Title: NEURL1B E3 ubiquitin-protein ligase NEURL1B in Homo sapiens [A8MQ27]

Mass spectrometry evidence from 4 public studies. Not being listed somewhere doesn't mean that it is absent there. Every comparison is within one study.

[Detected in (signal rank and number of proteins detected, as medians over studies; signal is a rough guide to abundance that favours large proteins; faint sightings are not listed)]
- U2OS cells | rank 4100 of 8700 (1 study)
- colorectal tumor | rank 4500 of 10000 (1 study)

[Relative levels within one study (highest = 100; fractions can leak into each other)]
- LC4-1 cells 100, SUP-B15 cells 96, COG-LL-355h cells 85, NALL-1 cells 82, down to COG-LL-356h cells 20

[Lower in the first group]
- adrenocortical tumour vs normal adrenal tissue — adrenal gland tissue from children — 1.5x (n=32)